**LOC_Os11g36470 (ubiquitinyl hydrolase 1), Oryza sativa**

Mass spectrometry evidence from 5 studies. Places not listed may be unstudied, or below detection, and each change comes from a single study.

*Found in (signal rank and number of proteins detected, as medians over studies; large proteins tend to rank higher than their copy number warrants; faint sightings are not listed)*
- cultured cells [#670 of 1900 (1 study)]
- leaf [#2100 of 7500 (3 studies, 1500 to 5000)]
- leaf (Oryza sativa with Magnaporthe oryzae) [#1400 of 2300 (1 study)]
- anther [#1400 of 2000 (1 study)]